## Oryza sativa Os04g0459900 protein (Os04g0459900) [B7EBF9]

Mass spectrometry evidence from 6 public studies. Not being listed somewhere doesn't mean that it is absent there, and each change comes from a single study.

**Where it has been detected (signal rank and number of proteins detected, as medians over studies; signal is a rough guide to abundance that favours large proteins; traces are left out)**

- seedling | no. 1500 of 4200 (1 study)
- leaf | no. 2400 of 7700 (4 studies, 1100 to 3500)
- shoot (Oryza sativa with Rhizoctonia solani) | no. 2300 of 4300 (1 study)
- shoot | no. 2400 of 4300 (1 study)